**TCA cycle and related organic acids in culture medium of human DIPG XIII glioma neurospheres**

Medium was collected from DIPG XIII neurosphere cultures, a patient-derived H3K27M-mutant diffuse intrinsic pontine glioma line. The cells had been grown in the lab's standard serum-free neurosphere medium. The medium was analysed by GC-MS with the same targeted panel of TCA cycle intermediates, lactate, glutamate, aspartate and 2-hydroxyglutarate that was used on the cells. Metabolites in spent medium reflect both what the cells export and what the fresh medium already contained.

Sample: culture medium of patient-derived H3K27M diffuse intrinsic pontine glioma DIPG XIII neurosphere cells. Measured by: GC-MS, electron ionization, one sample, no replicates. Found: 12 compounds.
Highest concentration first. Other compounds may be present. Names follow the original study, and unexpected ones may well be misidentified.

| Rank | Metabolite |
| --- | --- |
| 1 | Lactic acid |
| 2 | Citric acid |
| 3 | cis-Aconitic acid |
| 4 | Isocitric acid |
| 5 | 2-Oxoglutaric acid |
| 6 | Glutamic acid |
| 7 | Malic acid |
| 8 | Fumaric acid |
| 9 | Succinic acid |
| 10 | 2-Hydroxyglutaric acid |
| 11 | Aspartic acid |
| 12 | Oxaloacetic acid |

Lactate overwhelmingly dominates the measured acids, which fits the export of glycolytic lactate by cultured tumour cells. Citrate and cis-aconitate follow at much lower levels, and some of this may come from the medium itself, which was not compared with fresh medium here.